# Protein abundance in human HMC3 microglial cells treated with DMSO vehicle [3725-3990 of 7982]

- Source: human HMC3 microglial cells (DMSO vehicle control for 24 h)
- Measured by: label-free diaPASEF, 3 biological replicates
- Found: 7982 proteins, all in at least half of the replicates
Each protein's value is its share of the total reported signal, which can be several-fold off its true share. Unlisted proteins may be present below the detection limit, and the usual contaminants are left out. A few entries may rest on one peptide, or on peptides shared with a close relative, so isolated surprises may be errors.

Cytosolic Fe-S cluster assembly factor NUBP2 (NUBP2) [Q9Y5Y2]: 34 ppm; Protein TASOR (TASOR) [Q9UK61]: 34 ppm; 1,5-anhydro-D-fructose reductase (AKR1E2) [Q96JD6]: 34 ppm; MAX gene-associated protein (MGA) [Q8IWI9]: 34 ppm; Ribosome biogenesis protein SLX9 homolog (SLX9) [Q9NSI2]: 34 ppm; Thioredoxin domain-containing protein 9 (TXNDC9) [O14530]: 34 ppm; Bcl-2 homologous antagonist/killer (BAK1) [Q16611]: 34 ppm; Protein YIF1B (YIF1B) [Q5BJH7]: 34 ppm; Caspase recruitment domain-containing protein 19 (CARD19) [Q96LW7]: 34 ppm; Dual specificity tyrosine-phosphorylation-regulated kinase 1A (DYRK1A) [Q13627]: 34 ppm; Breast cancer metastasis-suppressor 1 (BRMS1) [Q9HCU9]: 34 ppm; Cyclin-dependent kinase 4 (CDK4) [P11802]: 34 ppm; Cytochrome b-245 light chain (CYBA) [P13498]: 34 ppm; Xaa-Pro dipeptidase (PEPD) [P12955]: 34 ppm; Serine/threonine-protein kinase 11-interacting protein (STK11IP) [Q8N1F8]: 34 ppm; Elongin-A (ELOA) [Q14241]: 34 ppm; Synaptogyrin-2 (SYNGR2) [O43760]: 34 ppm; G patch domain-containing protein 4 (GPATCH4) [Q5T3I0]: 34 ppm; GTP-binding protein 10 (GTPBP10) [A4D1E9]: 34 ppm; Ephrin-B1 (EFNB1) [P98172]: 34 ppm; Tubulin-specific chaperone D (TBCD) [Q9BTW9]: 34 ppm; Migration and invasion enhancer 1 (MIEN1) [Q9BRT3]: 34 ppm; Ras-related protein Rap-2c (RAP2C) [Q9Y3L5]: 34 ppm; G2 and S phase-expressed protein 1 (GTSE1) [Q9NYZ3]: 34 ppm; Cocaine esterase (CES2) [O00748]: 34 ppm; Transcription termination factor 4, mitochondrial (MTERF4) [Q7Z6M4]: 34 ppm; PHD finger protein 23 (PHF23) [Q9BUL5]: 34 ppm.
Eukaryotic peptide chain release factor GTP-binding subunit ERF3B (GSPT2) [Q8IYD1]: 34 ppm; Nucleolar MIF4G domain-containing protein 1 (NOM1) [Q5C9Z4]: 34 ppm; F-box only protein 38 (FBXO38) [Q6PIJ6]: 34 ppm; Zinc finger FYVE domain-containing protein 1 (ZFYVE1) [Q9HBF4]: 34 ppm; Intermembrane lipid transfer protein VPS13A (VPS13A) [Q96RL7]: 34 ppm; Inosine triphosphate pyrophosphatase (ITPA) [Q9BY32]: 34 ppm; Chondroitin sulfate glucuronyltransferase (CHPF2) [Q9P2E5]: 34 ppm; Zinc finger MYM-type protein 2 (ZMYM2) [Q9UBW7]: 34 ppm; DDB1- and CUL4-associated factor 12-like protein 1 (DCAF12L1) [Q5VU92]: 34 ppm; Peptidyl-prolyl cis-trans isomerase FKBP7 (FKBP7) [Q9Y680]: 34 ppm; GTPase KRas (KRAS) [P01116]: 34 ppm; Unconventional myosin-Va (MYO5A) [Q9Y4I1]: 34 ppm; PDZ domain-containing protein GIPC1 (GIPC1) [O14908]: 34 ppm; Syndecan-1 (SDC1) [P18827]: 34 ppm; Lysosomal thioesterase PPT2 (PPT2) [Q9UMR5]: 34 ppm; Long-chain fatty acid transport protein 1 (SLC27A1) [Q6PCB7]: 34 ppm; ATP-binding cassette sub-family B member 6 (ABCB6) [Q9NP58]: 34 ppm; Transmembrane protein 120A (TMEM120A) [Q9BXJ8]: 34 ppm; Zinc finger protein basonuclin-1 (BNC1) [Q01954]: 34 ppm; Mediator of RNA polymerase II transcription subunit 9 (MED9) [Q9NWA0]: 34 ppm; Cyclin-dependent kinase 13 (CDK13/CDK12) [Q14004]: 33 ppm; Cyclic AMP-dependent transcription factor ATF-7 (ATF7) [P17544]: 33 ppm; Cell division cycle-associated 7-like protein (CDCA7L/CDCA7) [Q96GN5]: 33 ppm; DNA polymerase delta catalytic subunit (POLD1) [P28340]: 33 ppm; Alpha-crystallin B chain (CRYAB) [P02511]: 33 ppm; Sterile alpha motif domain-containing protein 1 (SAMD1) [Q6SPF0]: 33 ppm; DNA damage-binding protein 2 (DDB2) [Q92466]: 33 ppm.
Essential MCU regulator, mitochondrial (SMDT1) [Q9H4I9]: 33 ppm; Centrosome-associated protein ALMS1 (ALMS1) [Q8TCU4]: 33 ppm; Syntaxin-2 (STX2) [P32856]: 33 ppm; Coiled-coil domain-containing protein 85C (CCDC85C) [A6NKD9]: 33 ppm; Ankyrin repeat domain-containing protein 30B (ANKRD30B) [Q9BXX2]: 33 ppm; E3 ubiquitin-protein ligase TRIM32 (TRIM32) [Q13049]: 33 ppm; NFATC2-interacting protein (NFATC2IP) [Q8NCF5]: 33 ppm; Dynamin-3 (DNM3) [Q9UQ16]: 33 ppm; Ribonuclease P protein subunit p20 (POP7) [O75817]: 33 ppm; Protein-L-histidine N-pros-methyltransferase (METTL9) [Q9H1A3]: 33 ppm; Alpha-endosulfine (ENSA) [O43768]: 33 ppm; Selenide, water dikinase 1 (SEPHS1) [P49903]: 33 ppm; Glycogen [starch] synthase, muscle (GYS1) [P13807]: 33 ppm; Alpha- and gamma-adaptin-binding protein p34 (AAGAB) [Q6PD74]: 33 ppm; DCN1-like protein 4 (DCUN1D4/DCUN1D5) [Q92564]: 33 ppm; Serine/threonine-protein phosphatase 2A 56 kDa regulatory subunit delta isoform (PPP2R5D) [Q14738]: 33 ppm; Zinc finger protein 318 (ZNF318) [Q5VUA4]: 33 ppm; Translin-associated protein X (TSNAX) [Q99598]: 33 ppm; Nuclear pore membrane glycoprotein 210 (NUP210) [Q8TEM1]: 33 ppm; Protein Hook homolog 3 (HOOK3) [Q86VS8]: 33 ppm; Ribonuclease P protein subunit p30 (RPP30) [P78346]: 33 ppm; Ankyrin repeat domain-containing protein 13A (ANKRD13A) [Q8IZ07]: 33 ppm; Sorting nexin-9 (SNX9) [Q9Y5X1]: 33 ppm; RING-type E3 ubiquitin-protein ligase PPIL2 (PPIL2) [Q13356]: 33 ppm; Zinc finger CCHC domain-containing protein 9 (ZCCHC9) [Q8N567]: 33 ppm; mRNA-decapping enzyme 1A (DCP1A) [Q9NPI6]: 33 ppm; Zinc finger protein 346 (ZNF346) [Q9UL40]: 33 ppm.
Mitofusin-1 (MFN1) [Q8IWA4]: 33 ppm; Polyadenylate-binding protein-interacting protein 1 (PAIP1) [Q9H074]: 33 ppm; Dephospho-CoA kinase domain-containing protein (DCAKD) [Q8WVC6]: 33 ppm; Short/branched chain specific acyl-CoA dehydrogenase, mitochondrial (ACADSB) [P45954]: 33 ppm; Protein transport protein Sec24A (SEC24A) [O95486]: 33 ppm; Sepiapterin reductase (SPR) [P35270]: 33 ppm; SWI/SNF-related matrix-associated actin-dependent regulator of chromatin subfamily D member 1 (SMARCD1) [Q96GM5]: 33 ppm; Vesicle transport protein SFT2C (SFT2D3) [Q587I9]: 33 ppm; Mediator of RNA polymerase II transcription subunit 25 (MED25) [Q71SY5]: 33 ppm; Protein C10 (C12orf57) [Q99622]: 33 ppm; Bridge-like lipid transfer protein family member 2 (BLTP2) [Q14667]: 33 ppm; Transcription initiation factor TFIID subunit 7 (TAF7) [Q15545]: 33 ppm; Sodium/hydrogen exchanger 6 (SLC9A6) [Q92581]: 33 ppm; Armadillo repeat-containing protein 10 (ARMC10) [Q8N2F6]: 33 ppm; Cytosolic non-specific dipeptidase (CNDP2) [Q96KP4]: 33 ppm; Tubulin gamma-1 chain (TUBG1) [P23258]: 33 ppm; Ubiquitin carboxyl-terminal hydrolase 9X (USP9X) [Q93008]: 33 ppm; Galactose-3-O-sulfotransferase 2 (GAL3ST2) [Q9H3Q3]: 33 ppm; Interleukin-6 receptor subunit beta (IL6ST) [P40189]: 33 ppm; Histone acetyltransferase p300 (EP300) [Q09472]: 33 ppm; Zinc finger protein 787 (ZNF787) [Q6DD87]: 33 ppm; Large ribosomal subunit protein uL10m (MRPL10) [Q7Z7H8]: 33 ppm; Casein kinase I isoform epsilon (CSNK1E) [P49674]: 33 ppm; GA-binding protein alpha chain (GABPA) [Q06546]: 33 ppm; Sodium/myo-inositol cotransporter (SLC5A3) [P53794]: 33 ppm; Membralin (TMEM259) [Q4ZIN3]: 33 ppm; Clustered mitochondria protein homolog (CLUH) [O75153]: 33 ppm.
Cell division cycle protein 27 homolog (CDC27) [P30260]: 33 ppm; Twinfilin-2 (TWF2) [Q6IBS0]: 33 ppm; Protein NOXP20 (FAM114A1) [Q8IWE2]: 33 ppm; Pre-mRNA-splicing factor 38B (PRPF38B) [Q5VTL8]: 32 ppm; Ubiquitin carboxyl-terminal hydrolase 28 (USP28) [Q96RU2]: 32 ppm; SUZ RNA-binding domain-containing (SZRD1) [Q7Z422]: 32 ppm; ATP-dependent DNA helicase Q5 (RECQL5) [O94762]: 32 ppm; DNA-3-methyladenine glycosylase (MPG) [P29372]: 32 ppm; ELKS/Rab6-interacting/CAST family member 1 (ERC1) [Q8IUD2]: 32 ppm; Arfaptin-2 (ARFIP2) [P53365]: 32 ppm; Kinetochore protein NDC80 homolog (NDC80) [O14777]: 32 ppm; Biglycan (BGN) [P21810]: 32 ppm; DCN1-like protein 5 (DCUN1D5) [Q9BTE7]: 32 ppm; F-box/LRR-repeat protein 20 (FBXL20) [Q96IG2]: 32 ppm; MICOS complex subunit MIC27 (APOOL) [Q6UXV4]: 32 ppm; NF-X1-type zinc finger protein NFXL1 (NFXL1) [Q6ZNB6]: 32 ppm; Sodium-dependent phosphate transporter 2 (SLC20A2) [Q08357]: 32 ppm; PHD finger protein 3 (PHF3) [Q92576]: 32 ppm; Isocitrate dehydrogenase [NADP] cytoplasmic (IDH1) [O75874]: 32 ppm; Bifunctional 3'-phosphoadenosine 5'-phosphosulfate synthase 2 (PAPSS2) [O95340]: 32 ppm; 40S small subunit processome assembly factor 1 (FSAF1) [Q8NDD1]: 32 ppm; NADH-ubiquinone oxidoreductase chain 3 (MT-ND3) [P03897]: 32 ppm; UPF0688 protein C1orf174 (C1orf174) [Q8IYL3]: 32 ppm; RNA guanine-N7 methyltransferase activating subunit (RAMAC) [Q9BTL3]: 32 ppm; Protein kinase C iota type (PRKCI) [P41743]: 32 ppm; Forkhead box protein P4 (FOXP4) [Q8IVH2]: 32 ppm; Upstream stimulatory factor 1 (USF1) [P22415]: 32 ppm.
Fatty acyl-CoA reductase 1 (FAR1) [Q8WVX9]: 32 ppm; ATP-dependent RNA helicase DHX8 (DHX8) [Q14562]: 32 ppm; Condensin-2 complex subunit G2 (NCAPG2) [Q86XI2]: 32 ppm; PH-interacting protein (PHIP) [Q8WWQ0]: 32 ppm; NADH dehydrogenase [ubiquinone] iron-sulfur protein 4, mitochondrial (NDUFS4) [O43181]: 32 ppm; UPF0696 protein C11orf68 (C11orf68) [Q9H3H3]: 32 ppm; Testis-specific Y-encoded-like protein 1 (TSPYL1) [Q9H0U9]: 32 ppm; Cytoplasmic protein NCK2 (NCK2/NCK1) [O43639]: 32 ppm; HLA class I histocompatibility antigen, alpha chain E (HLA-E) [P13747]: 32 ppm; Phosphatidylserine lipase ABHD16A (ABHD16A) [O95870]: 32 ppm; Dual specificity mitogen-activated protein kinase kinase 1 (MAP2K1) [Q02750]: 32 ppm; HAUS augmin-like complex subunit 8 (HAUS8) [Q9BT25]: 32 ppm; Peptidyl-prolyl cis-trans isomerase FKBP14 (FKBP14) [Q9NWM8]: 32 ppm; DNA-directed RNA polymerase II subunit RPB11-a (POLR2J) [P52435]: 32 ppm; Fructose-bisphosphate aldolase C (ALDOC) [P09972]: 32 ppm; CCR4-NOT transcription complex subunit 2 (CNOT2) [Q9NZN8]: 32 ppm; PR domain zinc finger protein 2 (PRDM2) [Q13029]: 32 ppm; UV excision repair protein RAD23 homolog A (RAD23A/RAD23B) [P54725]: 32 ppm; Double-stranded RNA-binding protein Staufen homolog 2 (STAU2) [Q9NUL3]: 32 ppm; Cullin-5 (CUL5) [Q93034]: 32 ppm; Origin recognition complex subunit 2 (ORC2) [Q13416]: 32 ppm; Hypoxia-inducible factor 1-alpha inhibitor (HIF1AN) [Q9NWT6]: 32 ppm; Signal transducing adapter molecule 1 (STAM) [Q92783]: 32 ppm; Protein FAM76B (FAM76B) [Q5HYJ3]: 32 ppm; Major prion protein (PRNP) [P04156]: 31 ppm; Chondroitin sulfate synthase 2 (CHPF) [Q8IZ52]: 31 ppm; ATPase MORC2 (MORC2) [Q9Y6X9]: 31 ppm.
ATP synthase mitochondrial F1 complex assembly factor 1 (ATPAF1) [Q5TC12]: 31 ppm; Lon protease homolog 2, peroxisomal (LONP2) [Q86WA8]: 31 ppm; DNA repair protein XRCC4 (XRCC4) [Q13426]: 31 ppm; GRIP and coiled-coil domain-containing protein 1 (GCC1) [Q96CN9]: 31 ppm; StAR-related lipid transfer protein 7, mitochondrial (STARD7) [Q9NQZ5]: 31 ppm; Cullin-3 (CUL3) [Q13618]: 31 ppm; Serine/threonine-protein phosphatase 5 (PPP5C) [P53041]: 31 ppm; Protein FAM32A (FAM32A) [Q9Y421]: 31 ppm; Interferon-stimulated 20 kDa exonuclease-like 2 (ISG20L2) [Q9H9L3]: 31 ppm; Lysine-specific demethylase 3B (KDM3B) [Q7LBC6]: 31 ppm; GTP-binding protein 1 (GTPBP1) [O00178]: 31 ppm; Small integral membrane protein 13 (SMIM13) [P0DJ93]: 31 ppm; Mortality factor 4-like protein 1 (MORF4L1) [Q9UBU8]: 31 ppm; Leucine--tRNA ligase, mitochondrial (LARS2) [Q15031]: 31 ppm; Kinesin-like protein KIF18B (KIF18B/KIF18A) [Q86Y91]: 31 ppm; Amyloid beta precursor like protein 2 (APLP2) [Q06481]: 31 ppm; Enolase-phosphatase E1 (ENOPH1) [Q9UHY7]: 31 ppm; Protein CASC3 (CASC3) [O15234]: 31 ppm; S-methyl-5'-thioadenosine phosphorylase (MTAP) [Q13126]: 31 ppm; Oxysterol-binding protein-related protein 11 (OSBPL11/OSBPL10) [Q9BXB4]: 31 ppm; WW domain-containing adapter protein with coiled-coil (WAC) [Q9BTA9]: 31 ppm; ATP-binding cassette sub-family F member 3 (ABCF3) [Q9NUQ8]: 31 ppm; ATP-binding cassette sub-family C member 4 (ABCC4) [O15439]: 31 ppm; Serine/threonine-protein kinase MRCK gamma (CDC42BPG/CDC42BPB) [Q6DT37]: 31 ppm; Syntaxin-18 (STX18) [Q9P2W9]: 31 ppm; S-adenosyl-L-methionine-dependent tRNA 4-demethylwyosine synthase TYW1 (TYW1) [Q9NV66]: 31 ppm; E3 ubiquitin-protein ligase listerin (LTN1) [O94822]: 31 ppm.
Uridine 5'-monophosphate synthase (UMPS) [P11172]: 31 ppm; E3 ubiquitin-protein ligase Hakai (CBLL1) [Q75N03]: 31 ppm; Microtubule-associated protein 1 light chain 3 beta 2 (MAP1LC3B2/MAP1LC3B) [A6NCE7]: 31 ppm; Mediator of RNA polymerase II transcription subunit 14 (MED14) [O60244]: 31 ppm; Ferrochelatase, mitochondrial (FECH) [P22830]: 31 ppm; Phosphatidylinositol transfer protein alpha isoform (PITPNA) [Q00169]: 31 ppm; Arf-GAP with SH3 domain, ANK repeat and PH domain-containing protein 1 (ASAP1) [Q9ULH1]: 31 ppm; BTB/POZ domain-containing protein KCTD5 (KCTD5) [Q9NXV2]: 31 ppm; Melanoma-associated antigen D2 (MAGED2) [Q9UNF1]: 31 ppm; Ras-related protein Rab-7L1 (RAB29) [O14966]: 31 ppm; Bifunctional polynucleotide phosphatase/kinase (PNKP) [Q96T60]: 31 ppm; Pleckstrin homology-like domain family B member 1 (PHLDB1) [Q86UU1]: 31 ppm; Zinc finger protein 143 (ZNF143) [P52747]: 31 ppm; Tetratricopeptide repeat protein 9C (TTC9C) [Q8N5M4]: 31 ppm; 2-oxoglutarate and iron-dependent oxygenase domain-containing protein 3 (OGFOD3) [Q6PK18]: 31 ppm; Pre-mRNA-splicing factor ATP-dependent RNA helicase PRP16 (DHX38) [Q92620]: 31 ppm; Histone-lysine N-methyltransferase SMYD3 (SMYD3) [Q9H7B4]: 31 ppm; Mitogen-activated protein kinase 3 (MAPK3) [P27361]: 31 ppm; Formin-2 (FMN2) [Q9NZ56]: 31 ppm; Nucleoredoxin (NXN) [Q6DKJ4]: 31 ppm; Guided entry of tail-anchored proteins factor CAMLG (CAMLG) [P49069]: 31 ppm; Iron-sulfur clusters transporter ABCB7, mitochondrial (ABCB7) [O75027]: 31 ppm; Required for meiotic nuclear division protein 1 homolog (RMND1) [Q9NWS8]: 31 ppm; Protein Jade-3 (JADE3) [Q92613]: 31 ppm; Ubiquitin-conjugating enzyme E2 H (UBE2H) [P62256]: 31 ppm; Protein AHNAK2 (AHNAK2) [Q8IVF2]: 31 ppm; Xaa-Pro aminopeptidase 1 (XPNPEP1) [Q9NQW7]: 31 ppm.
UPF0669 protein C6orf120 (C6orf120) [Q7Z4R8]: 31 ppm; Palmitoyltransferase ZDHHC13 (ZDHHC13) [Q8IUH4]: 31 ppm; Mitochondrial inner membrane protein Mpv17 (MPV17) [P39210]: 31 ppm; Tensin-1 (TNS1) [Q9HBL0]: 31 ppm; Peroxisomal acyl-coenzyme A oxidase 3 (ACOX3) [O15254]: 31 ppm; ATP-dependent RNA helicase DHX33 (DHX33) [Q9H6R0]: 31 ppm; Flap endonuclease GEN homolog 1 (GEN1) [Q17RS7]: 31 ppm; Phospholipid hydroperoxide glutathione peroxidase GPX4 (GPX4) [P36969]: 31 ppm; ATP-dependent DNA helicase Q1 (RECQL) [P46063]: 31 ppm; Queuine tRNA-ribosyltransferase catalytic subunit 1 (QTRT1) [Q9BXR0]: 31 ppm; EF-hand calcium-binding domain-containing protein 14 (EFCAB14) [O75071]: 31 ppm; Leucine zipper transcription factor-like protein 1 (LZTFL1) [Q9NQ48]: 30 ppm; Peregrin (BRPF1) [P55201]: 30 ppm; Serine/threonine-protein kinase mTOR (MTOR) [P42345]: 30 ppm; Charged multivesicular body protein 3 (CHMP3) [Q9Y3E7]: 30 ppm; CDK-activating kinase assembly factor MAT1 (MNAT1) [P51948]: 30 ppm; G2/mitotic-specific cyclin-B2 (CCNB2) [O95067]: 30 ppm; Bleomycin hydrolase (BLMH) [Q13867]: 30 ppm; Microtubule cross-linking factor 3 (MTCL3) [Q5TF21]: 30 ppm; U3 small nucleolar RNA-associated protein 25 homolog (UTP25) [Q68CQ4]: 30 ppm; Mitotic-spindle organizing protein 2B (MZT2B) [Q6NZ67]: 30 ppm; Paired amphipathic helix protein Sin3b (SIN3B) [O75182]: 30 ppm; Anamorsin (CIAPIN1) [Q6FI81]: 30 ppm; Activator of basal transcription 1 (ABT1) [Q9ULW3]: 30 ppm; Transformation/transcription domain-associated protein (TRRAP) [Q9Y4A5]: 30 ppm; NADH-ubiquinone oxidoreductase chain 2 (MT-ND2) [P03891]: 30 ppm; Acyl-coenzyme A diphosphatase NUDT19 (NUDT19) [A8MXV4]: 30 ppm.
Transmembrane protein with metallophosphoesterase domain (TMPPE) [Q6ZT21]: 30 ppm; DNA-directed RNA polymerase I subunit RPA12 (POLR1H) [Q9P1U0]: 30 ppm; Protein FAM8A1 (FAM8A1) [Q9UBU6]: 30 ppm; ADP-ribosylation factor-related protein 1 (ARFRP1) [Q13795]: 30 ppm; Transmembrane emp24 domain-containing protein 3 (TMED3) [Q9Y3Q3]: 30 ppm; Integrator complex subunit 14 (INTS14) [Q96SY0]: 30 ppm; Midasin (MDN1) [Q9NU22]: 30 ppm; Retinoblastoma-binding protein 5 (RBBP5) [Q15291]: 30 ppm; Mast/stem cell growth factor receptor Kit (KIT) [P10721]: 30 ppm; NAD(+) hydrolase SARM1 (SARM1) [Q6SZW1]: 30 ppm; Ubiquitin carboxyl-terminal hydrolase isozyme L3 (UCHL3) [P15374]: 30 ppm; Decreased expression in renal and prostate cancer protein (DERPC) [P0CG12]: 30 ppm; Solute carrier family 25 member 36 (SLC25A36/SLC25A33) [Q96CQ1]: 30 ppm; Integrin alpha-7 (ITGA7) [Q13683]: 30 ppm; Probable phospholipid-transporting ATPase IIA (ATP9A) [O75110]: 30 ppm; Epidermal growth factor receptor substrate 15 (EPS15) [P42566]: 30 ppm; Histone-lysine N-methyltransferase SETD1A (SETD1A) [O15047]: 30 ppm; Histone lysine demethylase PHF8 (PHF8) [Q9UPP1]: 30 ppm; Inactive hydroxysteroid dehydrogenase-like protein 1 (HSDL1) [Q3SXM5]: 30 ppm; Thioredoxin-related transmembrane protein 4 (TMX4) [Q9H1E5]: 30 ppm; Eukaryotic translation initiation factor 1b (EIF1B/EIF1) [O60739]: 30 ppm; Guanine nucleotide-binding protein G(t) subunit alpha-2 (GNAT2) [P19087]: 30 ppm, found in 2 of 3; PIN2/TERF1-interacting telomerase inhibitor 1 (PINX1) [Q96BK5]: 30 ppm.